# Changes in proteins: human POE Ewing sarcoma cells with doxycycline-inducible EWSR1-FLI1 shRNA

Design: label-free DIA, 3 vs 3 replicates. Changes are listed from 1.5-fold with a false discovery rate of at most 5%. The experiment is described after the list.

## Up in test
- High mobility group protein HMGI-C (HMGA2); 13x, q=0.003
- Cellular retinoic acid-binding protein 1 (CRABP1); 4.3x, q=0.0001
- Mitogen-activated protein kinase kinase kinase kinase 2 (MAP4K2); 4.2x, q=0.02
- Fibronectin (FN1); 3.8x, q=0.006
- Fibulin-1 (FBLN1); 3.4x, q=0.0007
- C-type lectin domain family 14 member A (CLEC14A); 3.3x, q=0.002
- Peptidase inhibitor 15 (PI15); 3.3x, q=0.01
- 4-aminobutyrate aminotransferase, mitochondrial (ABAT); 3.2x, q=0.001
- Caldesmon (CALD1); 3.2x, q=0.002
- Four and a half LIM domains protein 3 (FHL3); 3.1x, q=0.002
- Complement C1q tumor necrosis factor-related protein 3 (C1QTNF3); 3.1x, q=0.003
- Tenascin (TNC); 3x, q=0.003
- REST corepressor 2 (RCOR2); 3x, q=0.01
- Sterile alpha motif domain-containing protein 11 (SAMD11); 2.8x, q=0.004
- Refilin-A (RFLNA); 2.7x, q=0.03
- RNA-binding motif, single-stranded-interacting protein 1 (RBMS1); 2.6x, q=0.003
- SLIT-ROBO Rho GTPase-activating protein 1 (SRGAP1); 2.5x, q=0.03
- SPARC (SPARC); 2.5x, q=0.001
- Alpha-mannosidase 2 (MAN2A1); 2.5x, q=0.0007
- U6 snRNA-associated Sm-like protein LSm8 (LSM8); 2.5x, q=0.007
- Zyxin (ZYX); 2.4x, q=0.003
- Transcription elongation factor A protein-like 4 (TCEAL4); 2.4x, q=0.003
- Protein dpy-30 homolog (DPY30); 2.4x, q=0.04
- Septin-11 (SEPTIN11); 2.3x, q=0.003
- Nuclear receptor coactivator 6 (NCOA6); 2.2x, q=0.005
- Carboxylesterase 4A (CES4A); 2.2x, q=0.02
- Monoacylglycerol lipase ABHD6 (ABHD6); 2.2x, q=0.0004
- Myristoylated alanine-rich C-kinase substrate (MARCKS); 2.2x, q=0.001
- RNA-binding protein with multiple splicing (RBPMS); 2.2x, q=0.02
- Vinculin (VCL); 2.1x, q=0.0006
- Unconventional myosin-VI (MYO6); 2.1x, q=0.009
- Stearoyl-CoA desaturase 5 (SCD5); 2.1x, q=0.001
- [F-actin]-monooxygenase MICAL1 (MICAL1); 2.1x, q=0.0004
- Zinc finger C2HC domain-containing protein 1A (ZC2HC1A); 2.1x, q=0.01
- GEM-interacting protein (GMIP); 2.1x, q=0.002
- ATP synthase F(1) complex subunit delta, mitochondrial (ATP5F1D); 2.1x, q=0.04
- EPM2A-interacting protein 1 (EPM2AIP1); 2x, q=0.0009
- Protein mono-ADP-ribosyltransferase TIPARP (TIPARP); 2x, q=0.005
- Death-associated protein kinase 1 (DAPK1); 2x, q=0.003
- Dihydropyrimidinase-related protein 3 (DPYSL3); 2x, q=0.0006
- Probable E3 ubiquitin-protein ligase IRF2BPL (IRF2BPL); 2x, q=0.003
- Testin (TES); 2x, q=0.001
- Prenylcysteine oxidase 1-like (PCYOX1L); 2x, q=0.003
- Adenylyl cyclase-associated protein 2 (CAP2); 2x, q=0.001
- Microtubule-associated serine/threonine-protein kinase 3 (MAST3); 2x, q=0.002
- Cyclic AMP-responsive element-binding protein 1 (CREB1); 2x, q=0.01
- Rho GTPase-activating protein 31 (ARHGAP31); 2x, q=0.004
- Coiled-coil domain-containing protein 158 (CCDC158); 2x, q=0.003
- Ninein (NIN); 2x, q=0.02
- Single-stranded DNA-binding protein 3 (SSBP3); 2x, q=0.001
- Peptidyl-prolyl cis-trans isomerase FKBP7 (FKBP7); 1.9x, q=0.006
- sn-1-specific diacylglycerol lipase ABHD11 (ABHD11); 1.9x, q=0.006
- Biglycan (BGN); 1.9x, q=0.004
- N(G),N(G)-dimethylarginine dimethylaminohydrolase 1 (DDAH1); 1.9x, q=0.004
- Peptidyl-prolyl cis-trans isomerase FKBP9 (FKBP9); 1.9x, q=0.001
- Nucleobindin-1 (NUCB1); 1.9x, q=0.006
- Vimentin (VIM); 1.9x, q=0.001
- LIM domain and actin-binding protein 1 (LIMA1); 1.9x, q=0.01
- Thiosulfate sulfurtransferase (TST); 1.9x, q=0.001
- Filamin-B (FLNB); 1.9x, q=0.0006
- Guanine nucleotide-binding protein subunit alpha-14 (GNA14); 1.9x, q=0.002
- Adenylate kinase 4, mitochondrial (AK4); 1.9x, q=0.002
- Paralemmin-1 (PALM); 1.9x, q=0.004
- Receptor for retinol uptake STRA6 (STRA6); 1.8x, q=0.004
- Thrombospondin-1 (THBS1); 1.8x, q=0.005
- Alpha-internexin (INA); 1.8x, q=0.003
- Integral membrane protein 2A (ITM2A); 1.8x, q=0.0007
- Caveolae-associated protein 1 (CAVIN1); 1.8x, q=0.004
- PALM2-AKAP2 fusion protein (PALM2AKAP2); 1.8x, q=0.01
- Rho GTPase-activating protein 4 (ARHGAP4); 1.8x, q=0.01
- Tropomyosin beta chain (TPM2); 1.8x, q=0.005
- Transgelin (TAGLN); 1.8x, q=0.004
- Zinc finger FYVE domain-containing protein 1 (ZFYVE1); 1.8x, q=0.01
- Dihydropyrimidinase-related protein 1 (CRMP1); 1.8x, q=0.001
- Thiol S-methyltransferase TMT1B (TMT1B); 1.8x, q=0.02
- Phenazine biosynthesis-like domain-containing protein (PBLD); 1.8x, q=0.008
- Myocardin-related transcription factor B (MRTFB); 1.8x, q=0.003
- Cytosolic 10-formyltetrahydrofolate dehydrogenase (ALDH1L1); 1.7x, q=0.008
- Microtubule-associated protein 1B (MAP1B); 1.7x, q=0.002
- Cysteine and glycine-rich protein 2 (CSRP2); 1.7x, q=0.003
- Septin-9 (SEPTIN9); 1.7x, q=0.02
- Calponin-3 (CNN3); 1.7x, q=0.0009
- Putative hydrolase DDAH2 (DDAH2); 1.7x, q=0.003
- Threonine synthase-like 1 (THNSL1); 1.7x, q=0.03
- NAD(+) hydrolase SARM1 (SARM1); 1.7x, q=0.001
- Dual oxidase 1 (DUOX1); 1.7x, q=0.009
- Fibronectin type III and SPRY domain-containing protein 1 (FSD1); 1.7x, q=0.02
- F-box only protein 3 (FBXO3); 1.7x, q=0.02
- Contactin-associated protein 1 (CNTNAP1); 1.7x, q=0.001
- Protein yippee-like 5 (YPEL5); 1.7x, q=0.002
- Sorcin (SRI); 1.7x, q=0.004
- Core-binding factor subunit beta (CBFB); 1.7x, q=0.004
- Peroxidasin homolog (PXDN); 1.7x, q=0.001
- Inactive C-alpha-formylglycine-generating enzyme 2 (SUMF2); 1.7x, q=0.04
- 2,4-dienoyl-CoA reductase [(3E)-enoyl-CoA-producing], mitochondrial (DECR1); 1.7x, q=0.0007
- Non-structural maintenance of chromosomes element 3 homolog (NSMCE3); 1.7x, q=0.04
- Thymocyte nuclear protein 1 (THYN1); 1.6x, q=0.04
- Collagen alpha-2(I) chain (COL1A2); 1.6x, q=0.008
- Adhesion G protein-coupled receptor A2 (ADGRA2); 1.6x, q=0.03
- Coronin-1A (CORO1A); 1.6x, q=0.003
- Mechanosensitive cation channel TMEM63A (TMEM63A); 1.6x, q=0.001
- Reticulocalbin-3 (RCN3); 1.6x, q=0.002
- Epoxide hydrolase 1 (EPHX1); 1.6x, q=0.01
- Tetraspanin-6 (TSPAN6); 1.6x, q=0.006
- Ephrin type-A receptor 3 (EPHA3); 1.6x, q=0.01
- Glutathione S-transferase 3, mitochondrial (MGST3); 1.6x, q=0.0007
- CD59 glycoprotein (CD59); 1.6x, q=0.009
- Far upstream element-binding protein 1 (FUBP1); 1.6x, q=0.001
- Caspase-9 (CASP9); 1.6x, q=0.02
- Sodium channel protein type 7 subunit alpha (SCN7A); 1.6x, q=0.01
- Plastin-2 (LCP1); 1.6x, q=0.002
- Protein NipSnap homolog 1 (NIPSNAP1); 1.6x, q=0.001
- Leucine zipper protein 1 (LUZP1); 1.6x, q=0.02
- Lipoma-preferred partner (LPP); 1.6x, q=0.001
- Zinc finger protein 428 (ZNF428); 1.6x, q=0.02
- Soluble lamin-associated protein of 75 kDa (FAM169A); 1.6x, q=0.006
- RNA 3'-terminal phosphate cyclase-like protein (RCL1); 1.6x, q=0.04
- Tensin-3 (TNS3); 1.6x, q=0.001
- TP53-binding protein 1 (TP53BP1); 1.6x, q=0.04
- U8 snoRNA-decapping enzyme (NUDT16); 1.6x, q=0.008
- Kinesin-like protein KIF16B (KIF16B); 1.6x, q=0.007
- Tripeptidyl-peptidase 1 (TPP1); 1.6x, q=0.002
- EMILIN-1 (EMILIN1); 1.6x, q=0.006
- Actin-binding protein WASF1 (WASF1); 1.6x, q=0.006
- Insulin receptor substrate 1 (IRS1); 1.6x, q=0.01
- Dedicator of cytokinesis protein 8 (DOCK8); 1.6x, q=0.05
- Nuclear transport factor 2 (NUTF2); 1.6x, q=0.03
- Protein kinase C delta type (PRKCD); 1.6x, q=0.02
- Drebrin (DBN1); 1.6x, q=0.0007
- Inactive tyrosine-protein kinase 7 (PTK7); 1.6x, q=0.002
- Reticulocalbin-1 (RCN1); 1.6x, q=0.002
- Aldo-keto reductase family 1 member C3 (AKR1C3); 1.6x, q=0.02
- Tumor protein D54 (TPD52L2); 1.6x, q=0.002
- Prosaposin (PSAP); 1.5x, q=0.04
- Osteoclast-stimulating factor 1 (OSTF1); 1.5x, q=0.02
- Ubiquitin carboxyl-terminal hydrolase 30 (USP30); 1.5x, q=0.04
- Major vault protein (MVP); 1.5x, q=0.01
- Cdc42 effector protein 4 (CDC42EP4); 1.5x, q=0.002
- Transcription factor 12 (TCF12); 1.5x, q=0.007
- Calumenin (CALU); 1.5x, q=0.003
- CD166 antigen (ALCAM); 1.5x, q=0.001
- Four and a half LIM domains protein 1 (FHL1); 1.5x, q=0.04
- FH1/FH2 domain-containing protein 1 (FHOD1); 1.5x, q=0.04
- Reticulocalbin-2 (RCN2); 1.5x, q=0.01
- Protein canopy homolog 4 (CNPY4); 1.5x, q=0.02
- CXXC motif containing zinc binding protein (CZIB); 1.5x, q=0.004
- Gelsolin (GSN); 1.5x, q=0.0008
- Glutathione S-transferase kappa 1 (GSTK1); 1.5x, q=0.001
- Mitochondrial adenyl nucleotide antiporter SLC25A24 (SLC25A24); 1.5x, q=0.001
- Calpastatin (CAST); 1.5x, q=0.03
- Ectonucleotide pyrophosphatase/phosphodiesterase family member 1 (ENPP1); 1.5x, q=0.01
- Acyl-CoA dehydrogenase family member 10 (ACAD10); 1.5x, q=0.04
- Tumor necrosis factor alpha-induced protein 8 (TNFAIP8); 1.5x, q=0.006
- Tyrosine-protein kinase JAK1 (JAK1); 1.5x, q=0.001
- Septin-5 (SEPTIN5); 1.5x, q=0.04
- Mitochondrial ribosome-associated GTPase 2 (MTG2); 1.5x, q=0.03
- Proenkephalin-B (PDYN); 1.5x, q=0.01
- Cation-independent mannose-6-phosphate receptor (IGF2R); 1.5x, q=0.05

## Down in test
- Tumor necrosis factor receptor superfamily member 16 (NGFR); 3.8x, q=0.0004
- Heterogeneous nuclear ribonucleoprotein A1-like 2 (HNRNPA1L2); 3.4x, q=0.003
- Fatty acid desaturase 3 (FADS3); 3.3x, q=0.0007
- Ephrin type-A receptor 2 (EPHA2); 3x, q=0.0001
- APC membrane recruitment protein 2 (AMER2); 2.9x, q=0.001
- HLA class I histocompatibility antigen, C alpha chain (HLA-C); 2.9x, q=0.0006
- Protein ARK2N (ARK2N); 2.8x, q=0.01
- Guanine nucleotide exchange factor for Rab-3A (RAB3IL1); 2.8x, q=0.0003
- Large neutral amino acids transporter small subunit 1 (SLC7A5); 2.7x, q=0.002
- Equilibrative nucleoside transporter 1 (SLC29A1); 2.6x, q=0.004
- Testis-expressed protein 264 (TEX264); 2.4x, q=0.001
- Proline-rich transmembrane protein 4 (PRRT4); 2.4x, q=0.001
- STEAP1 protein (STEAP1); 2.4x, q=0.03
- Centrosomal protein POC5 (POC5); 2.4x, q=0.002
- Voltage-gated hydrogen channel 1 (HVCN1); 2.3x, q=0.002
- Phosphoethanolamine/phosphocholine phosphatase (PHOSPHO1); 2.3x, q=0.001
- Alkaline phosphatase, tissue-nonspecific isozyme (ALPL); 2.3x, q=0.0003
- Cyclin-dependent kinases regulatory subunit 1 (CKS1B); 2.2x, q=0.004
- IgG receptor FcRn large subunit p51 (FCGRT); 2.2x, q=0.0006
- Protein-glutamine gamma-glutamyltransferase 2 (TGM2); 2.2x, q=0.006
- Glutathione S-transferase Mu 4 (GSTM4); 2.2x, q=0.0009
- Neutral amino acid transporter A (SLC1A4); 2.2x, q=0.001
- HLA class I histocompatibility antigen, alpha chain G (HLA-G); 2.1x, q=0.001
- Podocalyxin (PODXL); 2.1x, q=0.006
- [F-actin]-monooxygenase MICAL3 (MICAL3); 2.1x, q=0.04
- Lymphokine-activated killer T-cell-originated protein kinase (PBK); 2.1x, q=0.001
- Insulin receptor (INSR); 2.1x, q=0.001
- Transmembrane protein 33 (TMEM33); 2x, q=0.0004
- La-related protein 4 (LARP4); 2x, q=0.0007
- Paraneoplastic antigen Ma2 (PNMA2); 2x, q=0.0009
- Serine/threonine-protein kinase PLK1 (PLK1); 2x, q=0.008
- Plakophilin-2 (PKP2); 2x, q=0.006
- Induced myeloid leukemia cell differentiation protein Mcl-1 (MCL1); 2x, q=0.03
- Neutral amino acid transporter B(0) (SLC1A5); 2x, q=0.0007
- Protein ECT2 (ECT2); 1.9x, q=0.002
- Diacylglycerol kinase beta (DGKB); 1.9x, q=0.003
- Interferon-induced transmembrane protein 3 (IFITM3); 1.9x, q=0.01
- Hematopoietic lineage cell-specific protein (HCLS1); 1.9x, q=0.009
- Arsenite methyltransferase (AS3MT); 1.9x, q=0.001
- Synaptic vesicle glycoprotein 2B (SV2B); 1.9x, q=0.003
- Coiled-coil domain-containing protein 8 (CCDC8); 1.9x, q=0.01
- Synaptotagmin-1 (SYT1); 1.9x, q=0.0006
- Y-box-binding protein 3 (YBX3); 1.9x, q=0.008
- Glutamine--fructose-6-phosphate aminotransferase [isomerizing] 1 (GFPT1); 1.9x, q=0.0006
- ELMO domain-containing protein 2 (ELMOD2); 1.9x, q=0.0007
- Kinesin-like protein KIF11 (KIF11); 1.8x, q=0.0007
- SHC SH2 domain-binding protein 1 (SHCBP1); 1.8x, q=0.05
- Ubiquitin-conjugating enzyme E2 C (UBE2C); 1.8x, q=0.003
- Protein C-mannosyl-transferase DPY19L1 (DPY19L1); 1.8x, q=0.006
- Junctophilin-1 (JPH1); 1.8x, q=0.0009
- EF-hand domain-containing protein D1 (EFHD1); 1.8x, q=0.0009
- Serine/threonine-protein kinase D1 (PRKD1); 1.8x, q=0.006
- Double-stranded RNA-binding protein Staufen homolog 2 (STAU2); 1.8x, q=0.0007
- Tetratricopeptide repeat protein 33 (TTC33); 1.8x, q=0.004
- CD63 antigen (CD63); 1.8x, q=0.002
- BTB/POZ domain-containing protein KCTD5 (KCTD5); 1.8x, q=0.02
- Cyclin-dependent kinase 1 (CDK1); 1.8x, q=0.0006
- Plexin domain-containing protein 2 (PLXDC2); 1.8x, q=0.005
- Myosin light chain kinase, smooth muscle (MYLK); 1.8x, q=0.006
- UDP-N-acetylhexosamine pyrophosphorylase (UAP1); 1.8x, q=0.001
- Sodium-dependent multivitamin transporter (SLC5A6); 1.8x, q=0.001
- Metalloreductase STEAP3 (STEAP3); 1.8x, q=0.003
- GDP-fucose protein O-fucosyltransferase 1 (POFUT1); 1.8x, q=0.001
- Putative E3 ubiquitin-protein ligase UBR7 (UBR7); 1.7x, q=0.006
- Heme-binding protein 2 (HEBP2); 1.7x, q=0.007
- Cyclic GMP-AMP synthase (CGAS); 1.7x, q=0.04
- Tapasin (TAPBP); 1.7x, q=0.009
- Ubiquitin-conjugating enzyme E2 S (UBE2S); 1.7x, q=0.001
- Cofilin-2 (CFL2); 1.7x, q=0.006
- Mitotic checkpoint serine/threonine-protein kinase BUB1 beta (BUB1B); 1.7x, q=0.001
- Serpin B8 (SERPINB8); 1.7x, q=0.01
- Sperm-associated antigen 5 (SPAG5); 1.7x, q=0.007
- Nuclear pore complex protein Nup50 (NUP50); 1.7x, q=0.01
- Thyrotropin-releasing hormone-degrading ectoenzyme (TRHDE); 1.7x, q=0.01
- Neural cell adhesion molecule 1 (NCAM1); 1.7x, q=0.004
- Deoxyuridine 5'-triphosphate nucleotidohydrolase, mitochondrial (DUT); 1.7x, q=0.01
- SR-related and CTD-associated factor 8 (SCAF8); 1.7x, q=0.01
- Amino acid transporter heavy chain SLC3A2 (SLC3A2); 1.7x, q=0.001
- Spastin (SPAST); 1.7x, q=0.009
- Tubulin beta-6 chain (TUBB6); 1.7x, q=0.001
- Ribonucleoside-diphosphate reductase subunit M2 (RRM2); 1.7x, q=0.0006
- Beta-1,4-galactosyltransferase 5 (B4GALT5); 1.7x, q=0.02
- Transferrin receptor protein 1 (TFRC); 1.6x, q=0.003
- Hamartin (TSC1); 1.6x, q=0.003
- Phosphatidylinositol 4-kinase type 2-beta (PI4K2B); 1.6x, q=0.007
- Cysteine and histidine-rich domain-containing protein 1 (CHORDC1); 1.6x, q=0.0007
- Adenylate kinase isoenzyme 6 (AK6); 1.6x, q=0.003
- Kinetochore protein NDC80 homolog (NDC80); 1.6x, q=0.007
- Ubiquitin-conjugating enzyme E2 T (UBE2T); 1.6x, q=0.004
- Condensin complex subunit 1 (NCAPD2); 1.6x, q=0.0009
- Ragulator complex protein LAMTOR2 (LAMTOR2); 1.6x, q=0.02
- Protein Mis18-beta (OIP5); 1.6x, q=0.03
- Calcium-binding protein 39-like (CAB39L); 1.6x, q=0.02
- 6-pyruvoyl tetrahydrobiopterin synthase (PTS); 1.6x, q=0.008
- Protein PALS2 (PALS2); 1.6x, q=0.001
- Junctional cadherin 5-associated protein (JCAD); 1.6x, q=0.001
- Ubiquitin-conjugating enzyme E2 E2 (UBE2E2); 1.6x, q=0.05
- Amyloid-beta precursor protein (APP); 1.6x, q=0.003
- Transmembrane protein 245 (TMEM245); 1.6x, q=0.003
- Caveolin-2 (CAV2); 1.6x, q=0.003
- Cyclin-dependent kinase 2 (CDK2); 1.6x, q=0.001
- Ragulator complex protein LAMTOR4 (LAMTOR4); 1.6x, q=0.007
- Ras-related protein Rab-13 (RAB13); 1.6x, q=0.003
- DNA replication licensing factor MCM2 (MCM2); 1.6x, q=0.003
- F-box only protein 7 (FBXO7); 1.5x, q=0.003
- Condensin complex subunit 2 (NCAPH); 1.5x, q=0.001
- Carbonyl reductase [NADPH] 3 (CBR3); 1.5x, q=0.004
- Pachytene checkpoint protein 2 homolog (TRIP13); 1.5x, q=0.002
- Ras-related protein Rab-3A (RAB3A); 1.5x, q=0.003
- Protein kinase C beta type (PRKCB); 1.5x, q=0.005
- Mitochondrial peptide methionine sulfoxide reductase (MSRA); 1.5x, q=0.01
- Ubiquitin-conjugating enzyme E2 E1 (UBE2E1); 1.5x, q=0.02
- Eukaryotic translation initiation factor 5 (EIF5); 1.5x, q=0.001
- Methylthioribose-1-phosphate isomerase (MRI1); 1.5x, q=0.003
- Liprin-alpha-1 (PPFIA1); 1.5x, q=0.0009
- Amyloid beta precursor protein binding family B member 1 (APBB1); 1.5x, q=0.01
- Dihydroxyacetone phosphate acyltransferase (GNPAT); 1.5x, q=0.03
- Ubiquitin-ribosomal protein eL40 fusion protein (UBA52); 1.5x, q=0.03
- ATPase family gene 2 protein homolog A (AFG2A); 1.5x, q=0.002
- Sequestosome-1 (SQSTM1); 1.5x, q=0.009
- Carboxypeptidase Q (CPQ); 1.5x, q=0.02
- Protein bicaudal D homolog 2 (BICD2); 1.5x, q=0.002
- NEDD8-conjugating enzyme Ubc12 (UBE2M); 1.5x, q=0.02

What differed: doxycycline-induced EWSR1-FLI1 knockdown vs untreated. Ewing sarcoma cells depend on the EWSR1-FLI1 fusion, which activates targets through GGAA microsatellite enhancers and represses others. POE cells were engineered with a doxycycline-inducible shRNA against the fusion. Cells were cultured for 96 h with 1 µg/ml doxycycline or without it before serum washout and lysis.

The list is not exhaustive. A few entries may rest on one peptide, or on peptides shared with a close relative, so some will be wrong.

HMGA2, fibronectin, tenascin, SPARC and caldesmon rise after knockdown. STEAP1, NGFR and the cell-cycle proteins CDK1 and CKS1B fall. The three replicates per condition are technical replicates of a single cell line.